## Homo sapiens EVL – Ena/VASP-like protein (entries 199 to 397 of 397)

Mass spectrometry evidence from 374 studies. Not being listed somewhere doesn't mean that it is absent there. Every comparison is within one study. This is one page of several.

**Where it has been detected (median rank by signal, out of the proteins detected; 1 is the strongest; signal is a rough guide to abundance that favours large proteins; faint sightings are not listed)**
* liver | no. 3100 of 5100 (7 studies, 2000 to 4800)
* pancreatic stroma | no. 3200 of 5300 (1 study)
* GSC456 glioblastoma stem cells | no. 3700 of 7000 (1 study)
* skin | no. 3300 of 5300 (2 studies, 3100 to 3500)
* induced pluripotent stem cells | no. 4000 of 7600 (2 studies, 2600 to 5400)
* left atrium | no. 3400 of 5300 (1 study)
* SD-1 cells | no. 3500 of 5700 (1 study)
* high-grade glioma | no. 3200 of 4600 (1 study)
* mesenchymal stem cells | no. 4100 of 7500 (1 study)
* Mast97 cells | no. 4500 of 8700 (1 study)
* MM.1S cells | no. 3800 of 6500 (2 studies, 3000 to 4700)
* retinal pigment epithelium | no. 4100 of 7100 (1 study)
* mammary xenograft tumor (Homo sapiens with Mus musculus) | no. 4400 of 8100 (1 study)
* EOL-1 cells | no. 3700 of 5900 (1 study)
* K562 cells | no. 4300 of 7700 (2 studies, 3800 to 4900)
* PL-21 cells | no. 3800 of 5700 (1 study)
* A549 cells | no. 4400 of 7900 (2 studies, 4000 to 4800)
* lentoid bodies | no. 4700 of 8700 (1 study)
* AMO-1 cells | no. 3600 of 5300 (1 study)
* mesangial cells | no. 4200 of 6800 (1 study)
* myocardium | no. 3900 of 6000 (1 study)
* SH-SY5Y cells | no. 4600 of 8000 (8 studies, middle half 4200 to 5000)
* BT-549 cells | no. 4400 of 7000 (1 study)
* synovial membrane | no. 4400 of 7000 (1 study)
* hepatic stellate cells | no. 4300 of 6400 (1 study)
* BE(2)-C cells | no. 4600 of 7400 (1 study)
* embryoid bodies | no. 5200 of 9000 (1 study)
* skin fibroblasts | no. 4800 of 7300 (2 studies, 3600 to 6100)
* neural stem cells | no. 5200 of 8400 (2 studies, 4600 to 5800)
* embryonic stem cells | no. 5500 of 9300 (2 studies, 5100 to 5900)
* D283 Med cells | no. 5600 of 9600 (1 study)
* thoracic aorta | no. 4700 of 6800 (1 study)
* ARPE-19 cells | no. 5300 of 8300 (1 study)
* NCI-H1568 cells | no. 5000 of 7200 (1 study)
* COR-L24 cells | no. 5500 of 8500 (1 study)
* TT cells | no. 5400 of 8100 (1 study)
* HEK293 cells | no. 5900 of 9800 (2 studies, 5400 to 6500)
* HEK293T cells | no. 5600 of 8600 (3 studies, 2100 to 5700)
* Merkel cell carcinoma xenograft tumor (Homo sapiens with Mus musculus) | no. 6500 of 11000 (1 study)
* foreskin fibroblasts | no. 6100 of 9000 (1 study)
* iPSC-derived cardiomyocytes | no. 7400 of 11000 (1 study)

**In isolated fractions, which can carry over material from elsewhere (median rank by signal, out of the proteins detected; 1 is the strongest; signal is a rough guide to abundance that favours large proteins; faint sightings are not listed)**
* KG-1a cells, SMA-resistant membranes | no. 350 of 2700 (1 study)
* KE-37 cells, centrosomes | no. 410 of 3000 (1 study)
* Jurkat cells, extracellular vesicles | no. 660 of 4600 (1 study)
* apoptotic bodies, extracellular vesicles | no. 530 of 2200 (1 study)
* plasma cells, cell surface | no. 1000 of 3500 (1 study)

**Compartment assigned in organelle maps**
* cytosol, including cytoskeleton | HCC827 cells, U251 cells
* actin cytoskeleton, cytosol | HEK293 cells
* actin cytoskeleton | HEK293 cells

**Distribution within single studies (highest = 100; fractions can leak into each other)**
* haematopoietic and lymphoid cancer cell lines 100, breast cancer cell lines 21, prostate cancer cell lines 18, liver cancer cell lines 17, down to large intestine cancer cell lines 6
* MCF7 cells 100, LCC2 cells 28, HCC1187 cells 27, HCC70 cells 16, down to HCC1954 cells 11
* MCF7 cells 100, HCC1419 cells 100, MDA-MB-157 cells 26, CAL-51 cells 19, down to SUM149PT cells 11
* KG-1a cells 100, RS4;11 cells 18, KG-1 cells 14, OCI-AML5 cells 12, down to HL-60 cells 1
* TALL-104 cells 100, ALL-SIL cells 89, DND-41 cells 63, PEER cells 58, down to REH cells 7
* iPSC-derived endothelial cells 100, induced pluripotent stem cells 94, HUVEC 26
* Jurkat cells 100, CAL-33 cells 18, HEK293T cells 12, SK-N-AS cells 8
* vertebra 100, skull 83, pelvis 46
* Jurkat cells 100, MCF7 cells 12, NCI-H2030 cells 4, K562 cells 3, down to LPS141 cells 2
* Jurkat cells 100, HEK293 cells 1, RKO cells 1, GAMG cells 1, down to K562 cells 1
* NOMO-1 cells 100, MOLM-16 cells 11, K562 cells 5

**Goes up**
* TGS1 knockdown vs control shRNA — human acute myeloid leukaemia cells — 1.5× (n=3)
* ulcerative colitis affected area vs control — ascending colon biopsies from pediatric patients — 2× (n=30)
* 7 days storage vs immediate processing, citrate tube — large extracellular vesicles isolated from blood plasma of healthy adults — quantified only in Citrate 7 d (n=3)
* day 25 vs day 0 of differentiation — human cerebral organoids derived from stem cells — 1.4× (n=4)
* day 43 vs day 0 of differentiation — human cerebral organoids derived from stem cells — 2.4× (n=4)
* day 70 vs day 0 of differentiation — human cerebral organoids derived from stem cells — 4.2× (n=4)
* day 120 vs day 0 of differentiation — human cerebral organoids derived from stem cells — 3.4× (n=4)
* neurons vs neural progenitor cells — cortical neurons differentiated from human induced pluripotent stem cells vs neural progenitor cells differentiated from human induced pluripotent stem cells — 2.7× (n=6)
* cortical organoids (IDMA medium) vs undifferentiated iPSCs — 10-week cortical organoids differentiated from human induced pluripotent stem cells vs human induced pluripotent stem cells (UCLiOO017-A-1 line) — 6.6× (n=3)
* cortical organoids (BrainPhys medium) vs undifferentiated iPSCs — 10-week cortical organoids differentiated from human induced pluripotent stem cells vs human induced pluripotent stem cells (UCLiOO017-A-1 line) — 3× (n=3)
* 14 days of differentiation (PBS) vs undifferentiated — human neural stem cells differentiated in culture for 14 days vs human neural stem cells in culture — 2.3× (n=3)
* embryoid bodies vs iPSCs — embryoid bodies differentiated from human hi12 iPSCs vs human hi12 induced pluripotent stem cells — 2.5× (n=3)
* embryoid body differentiation vs undifferentiated stem cells — embryoid bodies differentiated from human H9 embryonic stem cells vs human H9 embryonic stem cells — 1.4× (n=3)
* Barrett's esophagus vs normal esophagus — esophageal biopsies from humans — 3.9× (n=5)
* ATP5F1B knockout vs wild type — human HEK293 cells — quantified only in ATP5F1B KO (n=3)
* venetoclax-azacitidine resistant subline vs parental — human HL-60 acute myeloid leukemia cells — 1.9× (n=4)
* sodium butyrate plus IL-5 (5 days) vs undifferentiated — human HL-60 clone 15 cells — 1.9× (n=4)
* serum starvation (0.01% FBS, 1 day) vs complete medium — proliferative early-passage human IMR90 lung fibroblasts — 1.6× (n=3)
* Ngn2-induced neurons (18 days) vs hiPSCs — human hiPSC-derived Ngn2-induced neurons vs human hiPSCs — 53× (n=2)
* day 1 vs day 0 of neuronal differentiation — H9 human embryonic stem cells differentiating into induced neurons by NGN2 induction — 1.6× (n=2)
* day 2 vs day 0 of neuronal differentiation — H9 human embryonic stem cells differentiating into induced neurons by NGN2 induction — 2× (n=2)
* day 4 vs day 0 of neuronal differentiation — H9 human embryonic stem cells differentiating into induced neurons by NGN2 induction — 2.4× (n=2)
* day 6 vs day 0 of neuronal differentiation — H9 human embryonic stem cells differentiating into induced neurons by NGN2 induction — 3.8× (n=2); this study has 3 more such comparisons
* 9 days of differentiation vs undifferentiated iPSCs — human iPSC-derived NGN2-induced glial-free excitatory neurons (igNeurons) differentiated from iPSCs — 50× (n=3)
* day 15 vs day 9 of differentiation — human iPSC-derived NGN2-induced glial-free excitatory neurons (igNeurons) differentiated from iPSCs — 1.7× (n=3)
* day 40 neurons vs undifferentiated iPSCs — human iPSC-derived NGN2-induced glial-free excitatory neurons (igNeurons) differentiated from iPSCs — 170× (n=3)
* day 7 of neuronal induction vs undifferentiated iPSCs — human iPSC-derived cells carrying doxycycline-inducible NGN2, cultured feeder-free — quantified only in Day 7 neurons (n=3)
* day 14 of neuronal induction vs undifferentiated iPSCs — human iPSC-derived cells carrying doxycycline-inducible NGN2, cultured feeder-free — quantified only in Day 14 neurons (n=3)
* aneurysm tissue without thrombus vs control aorta — infrarenal abdominal aorta tissue from human adults — 7× (n=5)
* Crohn's disease vs healthy control — intestinal biopsies (ileum or colon) from newly diagnosed, treatment-naive patients and healthy controls — 1.6× (n=67)
* day 17 of differentiation vs day 0 — human induced pluripotent stem cells differentiated into keratinocytes in culture — 1.9× (n=5)
* day 10 of neuronal differentiation vs undifferentiated iPSCs — human KOLF2.1J iPSCs differentiated into neurons in culture — 1.8× (n=5)
* day 14 of neuronal differentiation vs undifferentiated iPSCs — human KOLF2.1J iPSCs differentiated into neurons in culture — 2.3× (n=5)
* day 21 of neuronal differentiation vs undifferentiated iPSCs — human KOLF2.1J iPSCs differentiated into neurons in culture — 2.3× (n=5)
* day 28 of neuronal differentiation vs undifferentiated iPSCs — human KOLF2.1J iPSCs differentiated into neurons in culture — 2.4× (n=5)
* day 21 of differentiation vs day 0 iPSCs — human Ff-I01 iPSCs differentiated into hepatocyte-like cells in 2D culture — 1.7× (n=3)
* activation for 18 h vs unstimulated — human Jurkat T cells — 1.6× (n=3)
* differentiation day 2 (48 h) vs proliferating myoblasts (day -1) — immortalized human KM155C25 skeletal muscle satellite cells — 1.5× (n=3)
* differentiation day 3 (72 h) vs proliferating myoblasts (day -1) — immortalized human KM155C25 skeletal muscle satellite cells — 1.8× (n=3)
* differentiation day 4 (96 h) vs proliferating myoblasts (day -1) — immortalized human KM155C25 skeletal muscle satellite cells — 2.3× (n=3)
* intrahepatic cholangiocarcinoma on cirrhotic liver vs on normal liver — fresh-frozen tumour tissue from patients with liver or bile duct cancers — 8.7× (n=8)
* lymphocyte-rich hepatocellular carcinoma vs adjacent normal tissue — formalin-fixed paraffin-embedded liver tissue from patients with hepatocellular carcinoma — 2.4× (n=13)
* autoimmune hepatitis vs metabolic dysfunction-associated steatotic liver disease — liver tissue of adults — 1.6× (n=15)
* day 15 of differentiation vs day 0, wild type — human LUHMES cells differentiated towards neurons in culture — 7.7× (n=3)
* M1 macrophages vs monocytes — monocyte-derived myeloid cells from healthy human blood donors vs monocytes from healthy human blood donors — 7.3× (n=3)
* M2 macrophages vs monocytes — monocyte-derived myeloid cells from healthy human blood donors vs monocytes from healthy human blood donors — 8.8× (n=3)
* M2a vs M1 polarization, both in 2D culture — human macrophages cultured on type I collagen — 3.1× (n=2)
* M2a vs M1 polarization, both in 3D collagen gel — human macrophages cultured on type I collagen — 7.9× (n=2)
* wild-type FLI1 overexpression vs empty vector — human MEG-01 megakaryoblastic cells — 1.7× (n=4)
* interleukin-4 (M2a polarisation) vs M-CSF-only control — surface proteins of human monocyte-derived macrophages differentiated in culture from CD14+ blood monocytes — 17× (n=2)
* IFN-γ (48 h) vs no IFN-γ, both with negative control siRNA — human NCI-H1944 lung adenocarcinoma cells — 1.3× (n=3)
* differentiated vs undifferentiated, wild type — human SH-SY5Y neuroblastoma cells — 1.8× (n=3)
* MPP8 knockout vs non-targeting control — human SK-N-BE2 neuroblastoma cells expressing Cas9 — quantified only in MPP8 knockout (n=3)
* PMA (24 h) vs untreated — human wild-type THP-1 cells — 1.5× (n=4)
* PMA (24 h) vs untreated, in CAPN2 knockout cells — human CAPN2-knockout THP-1 cells — 1.8× (n=4)
* TNF plus cycloheximide (24 h) vs before treatment — culture supernatant of human THP-1 cells — 2.3× (n=4)
* PMA-differentiated M0 macrophages vs undifferentiated THP-1 monocytes — PMA-differentiated human THP-1 macrophages vs human THP-1 cells — 8.1× (n=3)
* type B3 thymoma vs type A thymoma — human thymus tissue — 2.4× (n=5)
* prostratin vs untreated — human U1 promonocytic cells latently infected with HIV-1 — 2.4× (n=3)
* DON vs untreated — human U1 promonocytic cells latently infected with HIV-1 — 1.4× (n=3)
* DON plus prostratin vs untreated — human U1 promonocytic cells latently infected with HIV-1 — 1.5× (n=3)
* temozolomide for 3 days vs untreated — human U251 glioblastoma cells under continuous temozolomide treatment — 1.8× (n=5)
* prostratin vs untreated — human U937 promonocytic cells — 1.5× (n=3)
* DON plus prostratin vs untreated — human U937 promonocytic cells — 1.4× (n=3)
* fibroid vs myometrium — uterine fibroid tissue from women undergoing surgery vs uterine myometrium tissue from women undergoing surgery for uterine fibroids — 1.3× (n=39)

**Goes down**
* EBV infection (2 days) vs uninfected — primary B cells isolated from human peripheral blood and cultured — 1.4× (n=3)
* EBV infection (4 days) vs uninfected — primary B cells isolated from human peripheral blood and cultured — 1.7× (n=3)
* EBV infection (7 days) vs uninfected — primary B cells isolated from human peripheral blood and cultured — 1.8× (n=3)
* EBV infection (14 days) vs uninfected — primary B cells isolated from human peripheral blood and cultured — 2× (n=3)
* EBV infection (28 days) vs uninfected — primary B cells isolated from human peripheral blood and cultured — 2.4× (n=3)
* iTreg vs Th0 polarization, both at 5 days — human CD4+ T cells isolated from blood and cultured in vitro — 1.4× (n=3)
* 48 h after BCR stimulation vs before stimulation — primary chronic lymphocytic leukemia B cells from peripheral blood of patients, cultured ex vivo — 1.5× (n=6)
* 96 h after BCR stimulation vs before stimulation — primary chronic lymphocytic leukemia B cells from peripheral blood of patients, cultured ex vivo — 2.7× (n=6)
* colorectal cancer tumor vs adjacent normal tissue — colon tissue from colorectal cancer patients — 1.7× (n=45)
* 30 days of differentiation vs undifferentiated stem cells — human neocortex-derived neuroepithelial stem cell cultures — 1.7× (n=3)
* 60 days of differentiation vs undifferentiated stem cells — human neocortex-derived neuroepithelial stem cell cultures — 7.8× (n=3)
* 120 days of differentiation vs undifferentiated stem cells — human neocortex-derived neuroepithelial stem cell cultures — 3.7× (n=2)
* Inflachromene (5 days) vs untreated — proliferative early-passage human IMR90 lung fibroblasts — 1.7× (n=3)
* iPSC 201B7 vs parental dermal fibroblasts — human induced pluripotent stem cells 201B7 vs human dermal fibroblasts HDF1388 in culture — 1.5× (n=3)
* tamoxifen-resistant (TAMR) vs parental, both serum-starved and unstimulated — human MCF7 breast cancer cells — 2.3× (n=3)
* tamoxifen-resistant (TAMR) cells with 4-hydroxytamoxifen vs parental cells in normal medium — human MCF7 breast cancer cells — 2.5× (n=3)
* KANSL2 overexpression vs empty-vector control — human NCI-H929 multiple myeloma cells — 1.3× (n=4)
* fragile X syndrome vs control — neurons differentiated from human pluripotent stem cells — 1.6× (n=4)
* 48 h after enzymatic dissociation vs undissociated monolayer — human induced pluripotent stem cell-derived retinal pigment epithelium monolayers — 1.5× (n=3)
* differentiation for 10 days vs undifferentiated, wild type — human SH-SY5Y neuroblastoma cells — 1.9× (n=3)
* VZV infection (48 h) vs uninfected — human SK-N-BE2 neuroblastoma cells — 1.8× (n=12)
* periprosthetic joint infection vs non-infectious arthroplasty failure — sonicate fluid from arthroplasty components removed at revision surgery from people — 2.3× (n=24)
* postoperative leakage vs no leakage, day 3 after surgery — postoperative abdominal drain fluid from patients after pancreatic surgery — 2.2× (n=14)
* chronic vs acute stimulation at day 6 — in vitro stimulated primary human T cells — 2.9× (n=3)
* chronic vs acute stimulation at day 8 — in vitro stimulated primary human T cells — 2.6× (n=3)

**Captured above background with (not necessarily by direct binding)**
* nanoparticle set B enrichment vs no nanoparticles — human cerebrospinal fluid peptides in the flow-through of mixed-mode anion exchange glycopeptide enrichment — quantified only in Nanoparticle B (n=2)
* Kv1.3-TurboID fusion pull-down vs non-TurboID control pull-down — streptavidin pull-downs of biotinylated proteins from human Jurkat T cells — quantified only in Kv1.3-TurboID (n=3)
* BirA-KINDLIN3 vs wild type, both with biotin — streptavidin pull-downs from human NB4 promyelocytic leukemia cells differentiated with ATRA for 7 days — 170× (n=3)
* BirA-KINDLIN3 vs wild type, both without added biotin — streptavidin pull-downs from human NB4 promyelocytic leukemia cells differentiated with ATRA for 7 days — 7.4× (n=3)
* anti-phospho-STAT3 (Y705) pull-down vs IgG control pull-down, scrambled siRNA — pull-downs from human primary CD4+ T cells differentiated in culture into Th17 cells — quantified only in Scrambled pSTAT3 (n=4)

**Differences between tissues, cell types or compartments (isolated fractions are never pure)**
* immune-enriched vs tumor-enriched cellular neighborhood — archival FFPE triple-negative breast cancer tissue, laser-microdissected cellular neighborhoods — 2.3× higher (n=4)
* MAIT cells vs non-MAIT CD8+ T cells — FACS-sorted T cell populations from peripheral blood of healthy adult volunteers — 2× lower (n=3)
* nucleus vs cytosol, resting cells — Homo sapiens CD4+ T cells — 5.3× lower (n=3)
* membrane/organelle fraction vs cytosol, resting cells — Homo sapiens CD4+ T cells — 3.1× lower (n=3)
* CD8+ T cells vs B cells — Homo sapiens — 2.9× higher (n=4)
* isolated cerebral vessels vs bulk cortical tissue — cortical brain tissue of healthy adult humans — 4.2× lower (n=4)
* cultured fibroblasts vs cultured keratinocytes — Homo sapiens — 9.6× lower (n=5)
* HUVECs vs iPSCs — Homo sapiens — 3.7× lower (n=3)
* 100,000 g pellet vs 10,000 g pellet — extracellular vesicles from conditioned medium of human Jurkat cells — 1.8× higher (n=3)
* low-density vs normal-density neutrophils, both after surgery — Homo sapiens — 15× higher (n=4)
* monocytes vs CD8+ T cells — Homo sapiens — 33× lower (n=4)
* hSYN1::dTomato+ neurons vs SOX2::EGFP+ progenitors at day 40 — Homo sapiens — 1.9× higher (n=3)
* hSYN1::dTomato+ neurons vs SOX2::EGFP+ progenitors at day 120 — Homo sapiens — 1.6× higher (n=3)

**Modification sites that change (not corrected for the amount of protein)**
* S152 phosphorylation (Q9UI08): prostaglandin E2 vs untreated — human primary CD8+ T cells — 2.6× lower (n=5)
* S242 phosphorylation (Q9UI08): 30 min anti-IgM stimulation vs unstimulated, both with DMSO solvent — human BL-2 Burkitt lymphoma cells — 1.8× lower (n=2)
* S259 phosphorylation (Q9UI08): additional 10% serum (10 min) vs untreated — human SU-DHL-4 cells — 1.6× higher (n=4)
* S260 phosphorylation (Q9UI08): 30 min anti-IgM stimulation vs unstimulated, both with DMSO solvent — human BL-2 Burkitt lymphoma cells — 1.3× higher (n=2)
* S260 phosphorylation (Q9UI08): SCF (8 min) vs untreated — human skin-derived mast cells cultured from skin — 4.4× higher (n=3)
* S260 phosphorylation (Q9UI08): SCF (30 min) vs untreated — human skin-derived mast cells cultured from skin — 7.7× higher (n=3)
* S260 phosphorylation (Q9UI08): SCF (8 min) vs untreated — human skin-derived mast cells cultured from foreskin tissue — 4.4× higher (n=3)
* S260 phosphorylation (Q9UI08): SCF (30 min) vs untreated — human skin-derived mast cells cultured from foreskin tissue — 7.7× higher (n=3)
* S283 phosphorylation (Q9UI08): 30 min anti-IgM stimulation vs unstimulated, both with DMSO solvent — human BL-2 Burkitt lymphoma cells — 2× higher (n=2)
* S285 phosphorylation (Q9UI08): 30 min anti-IgM stimulation vs unstimulated, both with DMSO solvent — human BL-2 Burkitt lymphoma cells — 2× higher (n=2)
* S304 phosphorylation (Q9UI08): 10% serum (10 min) vs untreated — human cardiac myocytes (HCM) in culture — 13× higher (n=4)
* S306 phosphorylation (Q9UI08): 30 min anti-IgM stimulation vs unstimulated, both with DMSO solvent — human BL-2 Burkitt lymphoma cells — 1.4× higher (n=2)
* S331 phosphorylation (Q9UI08): HBSS starvation (1 h) vs fed DMEM — human A549 cells — 2.2× higher (n=6)
* S331 phosphorylation (Q9UI08): 10% serum (10 min) vs untreated — human BT-474 cells — 1.7× lower (n=4)
* S331 phosphorylation (Q9UI08): brigatinib (2.5 µM, 1 h) vs untreated — human OVCAR-8 ovarian cancer cells — 2× lower (n=3)
* S331 phosphorylation (Q9UI08): brigatinib (2.5 µM, 24 h) vs untreated — human OVCAR-8 ovarian cancer cells — 2.1× lower (n=3)
* S331 phosphorylation (Q9UI08): okadaic acid vs untreated — human retinal pigment epithelial cells — 1.4× lower (n=3)
* S331 phosphorylation (Q9UI08): 2 µM rosiglitazone vs solvent control — differentiated human SGBS adipocytes at day 12 — 1.5× higher (n=4)
* S331 phosphorylation (Q9UI08): 8 days vs 0 min of differentiation — human pluripotent stem cells differentiating into cerebral organoids — 1.8× higher (n=4)
* S345 phosphorylation (Q9UI08): 30 min anti-IgM stimulation vs unstimulated, both with DMSO solvent — human BL-2 Burkitt lymphoma cells — 1.6× higher (n=2)
* S345 phosphorylation (Q9UI08): lipid-tethered Siglec-9 glycopolypeptide vs vehicle, both with LPS for 5 min — CMAS knockout THP-1 macrophages stimulated with LPS — 1.8× lower (n=3)
* S349 phosphorylation (Q9UI08): activation for 6 h vs unstimulated — human Jurkat T cells — 3.4× higher (n=3)
* S349 phosphorylation (Q9UI08): activation for 18 h vs unstimulated — human Jurkat T cells — 3.5× higher (n=3)
* S349 phosphorylation (Q9UI08): lipid-tethered Siglec-9 glycopolypeptide vs vehicle, both with LPS for 5 min — CMAS knockout THP-1 macrophages stimulated with LPS — 1.3× higher (n=3)
* S354 phosphorylation (Q9UI08): 30 min anti-IgM stimulation vs unstimulated, both with DMSO solvent — human BL-2 Burkitt lymphoma cells — 1.8× higher (n=2)
* S354 phosphorylation (Q9UI08): 10% serum (10 min) vs untreated — human cardiac myocytes (HCM) in culture — 1.9× higher (n=4)
* S354 phosphorylation (Q9UI08): activation for 6 h vs unstimulated — human Jurkat T cells — 11× higher (n=3)
* S354 phosphorylation (Q9UI08): activation for 18 h vs unstimulated — human Jurkat T cells — 5.1× higher (n=3)
* S354 phosphorylation (Q9UI08): lipid-tethered Siglec-9 glycopolypeptide vs vehicle, both with LPS for 5 min — CMAS knockout THP-1 macrophages stimulated with LPS — 1.4× higher (n=3)
* S369 phosphorylation (Q9UI08): SCF (8 min) vs untreated — human skin-derived mast cells cultured from skin — 3.1× lower (n=3)
* T343 phosphorylation (Q9UI08): lipid-tethered Siglec-9 glycopolypeptide vs vehicle, both with LPS for 5 min — CMAS knockout THP-1 macrophages stimulated with LPS — 1.8× lower (n=3)